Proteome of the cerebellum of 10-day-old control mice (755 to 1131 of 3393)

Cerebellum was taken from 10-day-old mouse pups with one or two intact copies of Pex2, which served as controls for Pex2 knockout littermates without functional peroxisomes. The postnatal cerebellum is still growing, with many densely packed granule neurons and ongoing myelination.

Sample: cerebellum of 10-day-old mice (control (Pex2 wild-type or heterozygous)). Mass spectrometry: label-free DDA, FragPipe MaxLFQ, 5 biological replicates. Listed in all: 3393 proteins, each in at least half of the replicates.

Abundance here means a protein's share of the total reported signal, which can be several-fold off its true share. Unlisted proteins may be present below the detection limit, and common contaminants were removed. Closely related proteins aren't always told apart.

Aldehyde dehydrogenase, mitochondrial (Aldh2): 0.018%; Alpha-actinin-4 (Actn4): 0.018%; Mitotic checkpoint protein BUB3 (Bub3): 0.018%; Ankyrin-2 (Ank2): 0.018%; Dynein light chain 2, cytoplasmic (Dynll2): 0.018%; Eukaryotic translation initiation factor 3 subunit I (Eif3i): 0.018%; Ras-related protein Rab-4B (Rab4b): 0.018%; Electron transfer flavoprotein subunit alpha, mitochondrial (Etfa): 0.018%; Peptidyl-prolyl cis-trans isomerase D (Ppid): 0.018%; C-1-tetrahydrofolate synthase, cytoplasmic (Mthfd1): 0.018%; SUMO-activating enzyme subunit 2 (Uba2): 0.018%; Enoyl-CoA hydratase, mitochondrial (Echs1): 0.018%; MICOS complex subunit Mic60 (Immt): 0.018%; Cystatin-B (Cstb): 0.018%; Septin-5 (Septin5): 0.018%.
NADH dehydrogenase [ubiquinone] 1 alpha subcomplex subunit 6 (Ndufa6): 0.017%; Endoplasmic reticulum resident protein 44 (Erp44): 0.017%; Neutral amino acid transporter A (Slc1a4): 0.017%; Nuclear factor 1 A-type (Nfia): 0.017%; Eukaryotic translation initiation factor 3 subunit A (Eif3a): 0.017%; Secretory carrier-associated membrane protein 1 (Scamp1): 0.017%; Lactoylglutathione lyase (Glo1): 0.017%; Cytoplasmic aconitate hydratase (Aco1): 0.017%; GTPase KRas (Kras): 0.017%; UV excision repair protein RAD23 homolog B (Rad23b): 0.017%; Cytochrome b-c1 complex subunit 7 (Uqcrb): 0.017%; Prostaglandin E synthase 3 (Ptges3): 0.017%; Small nuclear ribonucleoprotein G (Snrpg): 0.017%; Protein NipSnap homolog 1 (Nipsnap1): 0.017%; Eukaryotic translation initiation factor 2 subunit 1 (Eif2s1): 0.017%.
Glutathione S-transferase Mu 5 (Gstm5): 0.017%; Proliferating cell nuclear antigen (Pcna): 0.017%; Protein CDV3 (Cdv3): 0.017%; Cerebellin-1 (Cbln1): 0.017%; NADH dehydrogenase [ubiquinone] iron-sulfur protein 7, mitochondrial (Ndufs7): 0.017%; RNA-binding protein 14 (Rbm14): 0.017%; DNA topoisomerase 1 (Top1): 0.017%; SAP domain-containing ribonucleoprotein (Sarnp): 0.017%; ATPase GET3 (Get3): 0.017%; Chromatin target of PRMT1 protein (Chtop): 0.017%; Actin-related protein 2/3 complex subunit 1A (Arpc1a): 0.017%; Cathepsin D (Ctsd): 0.017%; NADH dehydrogenase [ubiquinone] 1 alpha subcomplex subunit 2 (Ndufa2): 0.017%; Superoxide dismutase [Mn], mitochondrial (Sod2): 0.017%; Serine/arginine-rich splicing factor 6 (Srsf6): 0.017%.
Disks large homolog 2 (Dlg2): 0.017%; ADP-ribosylhydrolase ARH1 (Adprh): 0.017%; S-formylglutathione hydrolase (Esd): 0.017%; Growth factor receptor-bound protein 2 (Grb2): 0.017%; Aldo-keto reductase family 1 member B1 (Akr1b1): 0.017%; 26S proteasome regulatory subunit 7 (Psmc2): 0.017%; Cytochrome b5 type B (Cyb5b): 0.017%; Eukaryotic translation initiation factor 3 subunit M (Eif3m): 0.017%; Protein RUFY3 (Rufy3): 0.017%; PRA1 family protein 3 (Arl6ip5): 0.016%; Diphosphomevalonate decarboxylase (Mvd): 0.016%; Alpha-soluble NSF attachment protein (Napa): 0.016%; Bifunctional purine biosynthesis protein ATIC (Atic): 0.016%; Serine-threonine kinase receptor-associated protein (Strap): 0.016%; DnaJ homolog subfamily C member 11 (Dnajc11): 0.016%.
NAD(P)H-hydrate epimerase (Naxe): 0.016%; Bifunctional glutamate/proline--tRNA ligase (Eprs1): 0.016%; Guanine nucleotide-binding protein G(i) subunit alpha-3 (Gnai3): 0.016%; Putative RNA-binding protein Luc7-like 2 (Luc7l2): 0.016%; Long-chain specific acyl-CoA dehydrogenase, mitochondrial (Acadl): 0.016%; DnaJ homolog subfamily A member 1 (Dnaja1): 0.016%; Myelin-associated glycoprotein (Mag): 0.016%; Coronin-1A (Coro1a): 0.016%; Serine/arginine repetitive matrix protein 2 (Srrm2): 0.016%; SUMO-activating enzyme subunit 1 (Sae1): 0.016%; Chromobox protein homolog 1 (Cbx1): 0.016%; Ras-related protein Rab-5A (Rab5a): 0.016%; DnaJ homolog subfamily B member 11 (Dnajb11): 0.016%; Traf2 and NCK-interacting protein kinase (Tnik): 0.016%; Apolipoprotein E (Apoe): 0.016%.
Trifunctional enzyme subunit alpha, mitochondrial (Hadha): 0.016%; Guanine nucleotide-binding protein G(i) subunit alpha-1 (Gnai1): 0.016%; ATP synthase F(0) complex subunit k, mitochondrial (Atp5mk): 0.016%, found in 4 of 5; Phosphoserine aminotransferase (Psat1): 0.016%; Apoptosis-inducing factor 1, mitochondrial (Aifm1): 0.016%; Thioredoxin reductase 1, cytoplasmic (Txnrd1): 0.016%; Nuclear migration protein nudC (Nudc): 0.016%; 26S proteasome regulatory subunit 10B (Psmc6): 0.016%; Ras-related protein Rab-3C (Rab3c): 0.016%; ATP-binding cassette sub-family F member 1 (Abcf1): 0.016%; Gelsolin (Gsn): 0.016%; Casein kinase II subunit alpha (Csnk2a1): 0.016%; Transcription elongation factor A protein-like 3 (Tceal3): 0.016%; Protein kinase C and casein kinase substrate in neurons protein 1 (Pacsin1): 0.016%; Serine/threonine-protein phosphatase PP1-beta catalytic subunit (Ppp1cb): 0.016%.
Mitochondrial import receptor subunit TOM70 (Tomm70): 0.016%; Cathepsin B (Ctsb): 0.016%; RNA-splicing ligase RtcB homolog (Rtcb): 0.016%; High mobility group nucleosome-binding domain-containing protein 5 (Hmgn5): 0.016%; Eukaryotic translation initiation factor 2 subunit 3, X-linked (Eif2s3x): 0.016%; PH and SEC7 domain-containing protein 3 (Psd3): 0.016%; Splicing factor U2AF 35 kDa subunit (U2af1): 0.016%; U6 snRNA-associated Sm-like protein LSm2 (Lsm2): 0.016%; Microtubule-associated protein 6 (Map6): 0.016%; AP-3 complex subunit delta-1 (Ap3d1): 0.016%; Carboxypeptidase Q (Cpq): 0.016%, found in 3 of 5; Coatomer subunit beta (Copb1): 0.015%; Far upstream element-binding protein 2 (Khsrp): 0.015%; A-type potassium channel modulatory protein DPP6 (Dpp6): 0.015%; Protein RCC2 (Rcc2): 0.015%.
NEDD8-activating enzyme E1 regulatory subunit (Nae1): 0.015%; V-type proton ATPase subunit D (Atp6v1d): 0.015%; CUGBP Elav-like family member 2 (Celf2): 0.015%; Splicing factor 3B subunit 1 (Sf3b1): 0.015%; Cell cycle and apoptosis regulator protein 2 (Ccar2): 0.015%; Acetoacetyl-CoA synthetase (Aacs): 0.015%; Pre-mRNA-splicing factor CWC22 homolog (Cwc22): 0.015%, found in 3 of 5; C-terminal-binding protein 1 (Ctbp1): 0.015%; CYFIP-related Rac1 interactor B (Cyrib): 0.015%; Asparagine--tRNA ligase, cytoplasmic (Nars1): 0.015%; Dynein light chain 1, cytoplasmic (Dynll1): 0.015%; cAMP-dependent protein kinase type I-alpha regulatory subunit (Prkar1a): 0.015%; Beta-centractin (Actr1b): 0.015%; Coatomer subunit alpha (Copa): 0.015%; Aminoacyl tRNA synthase complex-interacting multifunctional protein 1 (Aimp1): 0.015%.
Guanine nucleotide-binding protein G(s) subunit alpha isoforms short (Gnas): 0.015%; 3-hydroxyacyl-CoA dehydrogenase type-2 (Hsd17b10): 0.015%; Peptidyl-prolyl cis-trans isomerase NIMA-interacting 1 (Pin1): 0.015%; Ribose-phosphate pyrophosphokinase 1 (Prps1): 0.015%; Alpha-1-antitrypsin 1-2 (Serpina1b): 0.015%; Ras-related protein Rab-10 (Rab10): 0.015%; Serine/threonine-protein phosphatase 2A 56 kDa regulatory subunit gamma isoform (Ppp2r5c): 0.015%; Sideroflexin-5 (Sfxn5): 0.015%; Lysine--tRNA ligase (Kars1): 0.015%; EH domain-containing protein 1 (Ehd1): 0.015%; Protein kinase C beta type (Prkcb): 0.015%; Mitochondrial glutamate carrier 1 (Slc25a22): 0.015%; Glycerol-3-phosphate dehydrogenase, mitochondrial (Gpd2): 0.015%; Heat shock 70 kDa protein 4L (Hspa4l): 0.015%; ADP-ribosylation factor 6 (Arf6): 0.015%.
DNA damage-binding protein 1 (Ddb1): 0.015%; AP-1 complex subunit mu-1 (Ap1m1): 0.015%; Calcyclin-binding protein (Cacybp): 0.015%; LanC-like protein 2 (Lancl2): 0.015%; Eukaryotic translation initiation factor 4 gamma 1 (Eif4g1): 0.015%; NADH dehydrogenase [ubiquinone] 1 beta subcomplex subunit 9 (Ndufb9): 0.015%; Guanine nucleotide-binding protein subunit alpha-11 (Gna11): 0.015%; Unconventional myosin-Va (Myo5a): 0.015%; Glucosidase 2 subunit beta (Prkcsh): 0.015%; Metastasis-associated protein MTA2 (Mta2): 0.015%; Adaptin ear-binding coat-associated protein 1 (Necap1): 0.015%; Twinfilin-1 (Twf1): 0.014%; Prothymosin alpha (Ptma): 0.014%; NADH dehydrogenase [ubiquinone] 1 beta subcomplex subunit 11, mitochondrial (Ndufb11): 0.014%; Mitochondrial carrier homolog 1 (Mtch1): 0.014%.
26S proteasome regulatory subunit 6B (Psmc4): 0.014%; Cleavage and polyadenylation specificity factor subunit 6 (Cpsf6): 0.014%; Thioredoxin-dependent peroxide reductase, mitochondrial (Prdx3): 0.014%; Cytoplasmic FMR1-interacting protein 2 (Cyfip2): 0.014%; High mobility group protein HMG-I/HMG-Y (Hmga1): 0.014%; Isoaspartyl peptidase/L-asparaginase (Asrgl1): 0.014%; cAMP-regulated phosphoprotein 19 (Arpp19): 0.014%; NEDD8-conjugating enzyme Ubc12 (Ube2m): 0.014%; RuvB-like 2 (Ruvbl2): 0.014%; Catalase (Cat): 0.014%; Proteasome subunit beta type-7 (Psmb7): 0.014%; Filamin-A (Flna): 0.014%; Thyroid hormone receptor-associated protein 3 (Thrap3): 0.014%; RNA-binding protein with serine-rich domain 1 (Rnps1): 0.014%; Proto-oncogene tyrosine-protein kinase Src (Src): 0.014%.
5'(3')-deoxyribonucleotidase, cytosolic type (Nt5c): 0.014%; Cystatin-C (Cst3): 0.014%; U6 snRNA-associated Sm-like protein LSm8 (Lsm8): 0.014%; NHP2-like protein 1 (Snu13): 0.014%; Pre-mRNA-processing-splicing factor 8 (Prpf8): 0.014%; Actin-related protein 2/3 complex subunit 3 (Arpc3): 0.014%; Coiled-coil-helix-coiled-coil-helix domain-containing protein 2 (Chchd2): 0.014%; Exportin-1 (Xpo1): 0.014%; Succinate dehydrogenase cytochrome b560 subunit, mitochondrial (Sdhc): 0.014%; Very-long-chain 3-oxoacyl-CoA reductase (Hsd17b12): 0.014%; Diphosphoinositol polyphosphate phosphohydrolase 1 (Nudt3): 0.014%; S-adenosylmethionine synthase isoform type-2 (Mat2a): 0.014%; Methylmalonate-semialdehyde/malonate-semialdehyde dehydrogenase [acylating], mitochondrial (Aldh6a1): 0.014%; Costars family protein ABRACL (Abracl): 0.014%; Very-long-chain enoyl-CoA reductase (Tecr): 0.014%.
Vacuolar protein sorting-associated protein 26B (Vps26b): 0.014%; Protein NipSnap homolog 2 (Nipsnap2): 0.014%; Src substrate cortactin (Cttn): 0.014%; Platelet-activating factor acetylhydrolase IB subunit alpha2 (Pafah1b2): 0.014%; Ras-related protein Rab-24 (Rab24): 0.014%; Hypoxanthine-guanine phosphoribosyltransferase (Hprt1): 0.014%; Gamma-aminobutyric acid receptor-associated protein-like 2 (Gabarapl2): 0.014%; 3-mercaptopyruvate sulfurtransferase (Mpst): 0.014%; E3 ubiquitin-protein ligase NEDD4 (Nedd4): 0.014%; Splicing factor 3A subunit 2 (Sf3a2): 0.014%; Tryptophan--tRNA ligase, cytoplasmic (Wars1): 0.014%; Histone-binding protein RBBP7 (Rbbp7): 0.014%; SWI/SNF complex subunit SMARCC2 (Smarcc2): 0.014%; Acylphosphatase-1 (Acyp1): 0.014%; Splicing factor 3A subunit 3 (Sf3a3): 0.014%.
KH domain-containing RNA-binding protein QKI (Qki): 0.014%; Ganglioside-induced differentiation-associated protein 1-like 1 (Gdap1l1): 0.013%; CD9 antigen (Cd9): 0.013%; 14 kDa phosphohistidine phosphatase (Phpt1): 0.013%; Amine oxidase [flavin-containing] A (Maoa): 0.013%; Alpha-ketoglutarate dehydrogenase component 4 (Kgd4): 0.013%; NADH-cytochrome b5 reductase 3 (Cyb5r3): 0.013%; Phosphoglucomutase-1 (Pgm1): 0.013%; Alpha-1,3/1,6-mannosyltransferase ALG2 (Alg2): 0.013%; Protein phosphatase 1 regulatory subunit 1B (Ppp1r1b): 0.013%; C-terminal-binding protein 2 (Ctbp2): 0.013%; Mitochondrial pyruvate carrier 2 (Mpc2): 0.013%; Coatomer subunit beta' (Copb2): 0.013%; Ras suppressor protein 1 (Rsu1): 0.013%; Parvalbumin alpha (Pvalb): 0.013%.
Isovaleryl-CoA dehydrogenase, mitochondrial (Ivd): 0.013%; Serine hydroxymethyltransferase, mitochondrial (Shmt2): 0.013%; NADH dehydrogenase [ubiquinone] iron-sulfur protein 4, mitochondrial (Ndufs4): 0.013%; Protein canopy homolog 2 (Cnpy2): 0.013%; Monocarboxylate transporter 1 (Slc16a1): 0.013%; Neuronal cell adhesion molecule (Nrcam): 0.013%; Chronophin (Pdxp): 0.013%; Spermidine synthase (Srm): 0.013%; Protein transport protein Sec23A (Sec23a): 0.013%; DNA topoisomerase 2-alpha (Top2a): 0.013%; Band 4.1-like protein 3 (Epb41l3): 0.013%; Sideroflexin-3 (Sfxn3): 0.013%; Calumenin (Calu): 0.013%; Adenosine kinase (Adk): 0.013%; Tubulin beta-6 chain (Tubb6): 0.013%.
BUB3-interacting and GLEBS motif-containing protein ZNF207 (Znf207): 0.013%; OX-2 membrane glycoprotein (Cd200): 0.013%; Protein arginine N-methyltransferase 8 (Prmt8): 0.013%; Chromodomain-helicase-DNA-binding protein 4 (Chd4): 0.013%; Methionine aminopeptidase 2 (Metap2): 0.013%; Eukaryotic translation initiation factor 3 subunit E (Eif3e): 0.013%; Exocyst complex component 4 (Exoc4): 0.013%; Proteasome subunit beta type-2 (Psmb2): 0.013%; Eukaryotic translation initiation factor 4B (Eif4b): 0.013%; Gamma-soluble NSF attachment protein (Napg): 0.013%; Protein ERGIC-53 (Lman1): 0.013%; Peroxisomal multifunctional enzyme type 2 (Hsd17b4): 0.013%; U6 snRNA-associated Sm-like protein LSm4 (Lsm4): 0.013%; eIF5-mimic protein 2 (Bzw1): 0.013%; Elongin-C (Eloc): 0.013%.
Protein phosphatase 1 regulatory subunit 7 (Ppp1r7): 0.013%; Long-chain-fatty-acid--CoA ligase ACSBG1 (Acsbg1): 0.013%; U2 small nuclear ribonucleoprotein A' (Snrpa1): 0.013%; Structural maintenance of chromosomes protein 3 (Smc3): 0.013%; Ras-related protein R-Ras2 (Rras2): 0.013%; Nuclear factor 1 X-type (Nfix): 0.013%; Non-histone chromosomal protein HMG-14 (Hmgn1): 0.013%; 2,4-dienoyl-CoA reductase [(3E)-enoyl-CoA-producing], mitochondrial (Decr1): 0.013%; Adapter molecule crk (Crk): 0.013%; SRC kinase signaling inhibitor 1 (Srcin1): 0.013%; Nck-associated protein 1 (Nckap1): 0.013%; FACT complex subunit SSRP1 (Ssrp1): 0.013%; Cyclin-dependent kinase 5 (Cdk5): 0.013%; Ras-related protein Rab-18 (Rab18): 0.013%; G/T mismatch-specific thymine DNA glycosylase (Tdg): 0.013%.
RNA binding motif protein, X-linked-like-1 (Rbmxl1): 0.013%; Histidine--tRNA ligase, cytoplasmic (Hars1): 0.013%; Threonine--tRNA ligase 1, cytoplasmic (Tars1): 0.013%; Importin-7 (Ipo7): 0.013%; Coatomer subunit gamma-1 (Copg1): 0.013%; 116 kDa U5 small nuclear ribonucleoprotein component (Eftud2): 0.013%; Fragile X messenger ribonucleoprotein 1 (Fmr1): 0.013%; Chromobox protein homolog 5 (Cbx5): 0.012%; Sorting nexin-3 (Snx3): 0.012%; Serine/threonine-protein phosphatase 2A 55 kDa regulatory subunit B alpha isoform (Ppp2r2a): 0.012%; Importin-5 (Ipo5): 0.012%; Protein phosphatase methylesterase 1 (Ppme1): 0.012%; Eukaryotic translation initiation factor 6 (Eif6): 0.012%; Ubiquitin domain-containing protein UBFD1 (Ubfd1): 0.012%; Rabphilin-3A (Rph3a): 0.012%.
EF-hand domain-containing protein D2 (Efhd2): 0.012%; Valine--tRNA ligase (Vars1): 0.012%; N-acetylneuraminate-9-phosphate synthase (Nans): 0.012%; Cysteine-rich protein 2 (Crip2): 0.012%; Phosphatidate cytidylyltransferase 2 (Cds2): 0.012%; V-type proton ATPase subunit G 1 (Atp6v1g1): 0.012%; Vacuolar protein sorting-associated protein 29 (Vps29): 0.012%; Microtubule cross-linking factor 2 (Mtcl2): 0.012%; Pumilio homolog 2 (Pum2): 0.012%; Myosin-9 (Myh9): 0.012%; Calretinin (Calb2): 0.012%; NAD(P) transhydrogenase, mitochondrial (Nnt): 0.012%; Bcl-2-associated transcription factor 1 (Bclaf1): 0.012%; Haloacid dehalogenase-like hydrolase domain-containing protein 2 (Hdhd2): 0.012%; Eukaryotic translation initiation factor 2 subunit 2 (Eif2s2): 0.012%.
Tubulin-folding cofactor B (Tbcb): 0.012%; 26S proteasome non-ATPase regulatory subunit 13 (Psmd13): 0.012%; Nucleoprotein TPR (Tpr): 0.012%; Synaptogyrin-1 (Syngr1): 0.012%; Translin-associated protein X (Tsnax): 0.012%; Homer protein homolog 3 (Homer3): 0.012%; Pinin (Pnn): 0.012%; Centrosomal protein of 170 kDa (Cep170): 0.012%; Mitochondrial import receptor subunit TOM20 homolog (Tomm20): 0.012%, found in 4 of 5; 26S proteasome non-ATPase regulatory subunit 7 (Psmd7): 0.012%; Novel acetylcholine receptor chaperone (Tmem35a): 0.012%; A-kinase anchor protein 1, mitochondrial (Akap1): 0.012%; Eukaryotic translation initiation factor 3 subunit H (Eif3h): 0.012%; G-rich sequence factor 1 (Grsf1): 0.012%; Synaptojanin-1 (Synj1): 0.012%.
Transcription elongation factor A protein 1 (Tcea1): 0.012%; Eukaryotic peptide chain release factor subunit 1 (Etf1): 0.012%; Eukaryotic translation initiation factor 3 subunit L (Eif3l): 0.012%; Ankyrin-3 (Ank3): 0.012%; CXXC motif containing zinc binding protein (Czib): 0.012%; Kinesin light chain 2 (Klc2): 0.012%; Reticulocalbin-2 (Rcn2): 0.012%; Sterol carrier protein 2 (Scp2): 0.012%; Synapsin-3 (Syn3): 0.012%; Dynamin-like GTPase OPA1, mitochondrial (Opa1): 0.012%; Neurocalcin-delta (Ncald): 0.012%; Polyadenylate-binding protein 2 (Pabpn1): 0.012%; U5 small nuclear ribonucleoprotein 40 kDa protein (Snrnp40): 0.012%; Mesencephalic astrocyte-derived neurotrophic factor (Manf): 0.012%; 3-ketoacyl-CoA thiolase A, peroxisomal (Acaa1a): 0.012%.
Serine/threonine-protein kinase PAK 2 (Pak2): 0.012%; Aminoacyl tRNA synthase complex-interacting multifunctional protein 2 (Aimp2): 0.012%; Centromere protein V (Cenpv): 0.012%; GMP synthase [glutamine-hydrolyzing] (Gmps): 0.012%; Mitochondrial proton/calcium exchanger protein (Letm1): 0.012%; Kinesin-like protein KIF1A (Kif1a): 0.011%; Protein transport protein Sec61 subunit beta (Sec61b): 0.011%, found in 4 of 5; Serine/threonine-protein phosphatase 2A activator (Ptpa): 0.011%; EPM2A-interacting protein 1 (Epm2aip1): 0.011%; Septin-2 (Septin2): 0.011%; Translocon-associated protein subunit delta (Ssr4): 0.011%; Cysteine and glycine-rich protein 1 (Csrp1): 0.011%; Kinesin light chain 1 (Klc1): 0.011%; Cytotoxic granule associated RNA binding protein TIA1 (Tia1): 0.011%; Protein 4.1 (Epb41): 0.011%.
Importin-9 (Ipo9): 0.011%; Myc box-dependent-interacting protein 1 (Bin1): 0.011%; Host cell factor 1 (Hcfc1): 0.011%; WW domain-binding protein 2 (Wbp2): 0.011%; Transthyretin (Ttr): 0.011%; 1-acyl-sn-glycerol-3-phosphate acyltransferase gamma (Agpat3): 0.011%; Transcription factor BTF3 (Btf3): 0.011%; S-phase kinase-associated protein 1 (Skp1): 0.011%; Aspartyl/asparaginyl beta-hydroxylase (Asph): 0.011%; Ribosome-binding protein 1 (Rrbp1): 0.011%; Tripeptidyl-peptidase 2 (Tpp2): 0.011%; Farnesyl pyrophosphate synthase (Fdps): 0.011%; Alpha-endosulfine (Ensa): 0.011%; Tropomyosin alpha-4 chain (Tpm4): 0.011%; Nucleolar protein 56 (Nop56): 0.011%.
Transcriptional repressor p66-beta (Gatad2b): 0.011%; Complex I assembly factor ACAD9, mitochondrial (Acad9): 0.011%; SLIT-ROBO Rho GTPase-activating protein 2 (Srgap2): 0.011%; Cytokine-like nuclear factor N-PAC (Glyr1): 0.011%; Surfeit locus protein 4 (Surf4): 0.011%; NADH dehydrogenase [ubiquinone] 1 alpha subcomplex subunit 10, mitochondrial (Ndufa10): 0.011%; Lysophospholipase D GDPD1 (Gdpd1): 0.011%; Vesicle-associated membrane protein-associated protein B (Vapb): 0.011%; Hypoxia up-regulated protein 1 (Hyou1): 0.011%; Bromodomain-containing protein 9 (Brd9): 0.011%, found in 3 of 5; Lanosterol 14-alpha demethylase (Cyp51a1): 0.011%; V-type proton ATPase subunit C 1 (Atp6v1c1): 0.011%; ATP-binding cassette sub-family E member 1 (Abce1): 0.011%; Sorting nexin-2 (Snx2): 0.011%; Ubiquitin carboxyl-terminal hydrolase isozyme L5 (Uchl5): 0.011%.
Ciliary neurotrophic factor receptor subunit alpha (Cntfr): 0.011%; Disco-interacting protein 2 homolog B (Dip2b): 0.011%; Eukaryotic translation initiation factor 4 gamma 2 (Eif4g2): 0.011%; FACT complex subunit SPT16 (Supt16h): 0.011%; Mitochondrial import receptor subunit TOM40 homolog (Tomm40): 0.011%; NADH dehydrogenase [ubiquinone] flavoprotein 2, mitochondrial (Ndufv2): 0.011%; DnaJ homolog subfamily C member 5 (Dnajc5): 0.011%; Endothelial differentiation-related factor 1 (Edf1): 0.011%; Gamma-adducin (Add3): 0.011%; Inositol polyphosphate-5-phosphatase A (Inpp5a): 0.011%; Eukaryotic translation initiation factor 3 subunit C (Eif3c): 0.011%; Peroxiredoxin-4 (Prdx4): 0.011%; Phosphatidylinositol transfer protein beta isoform (Pitpnb): 0.011%; Heterogeneous nuclear ribonucleoprotein U-like protein 1 (Hnrnpul1): 0.011%; Proteasome activator complex subunit 1 (Psme1): 0.011%.
Ras-related protein Rab-21 (Rab21): 0.011%; ATP-dependent (S)-NAD(P)H-hydrate dehydratase (Naxd): 0.011%.